## cysK – Cysteine synthase, Yersinia pestis

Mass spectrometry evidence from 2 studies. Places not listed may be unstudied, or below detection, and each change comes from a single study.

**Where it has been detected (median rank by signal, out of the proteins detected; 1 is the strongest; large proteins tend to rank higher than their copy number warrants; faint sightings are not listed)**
  cultured cells: #5 of 1600 (1 study)
  flea proventriculus (Yersinia pestis with Xenopsylla cheopis): #66 of 1300 (1 study)

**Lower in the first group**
  hdfR deletion vs wild type, grown at 21 °C — Yersinia pestis KIM10+ grown in LB broth at 21 °C to mid-exponential phase — 1.7x (n=5)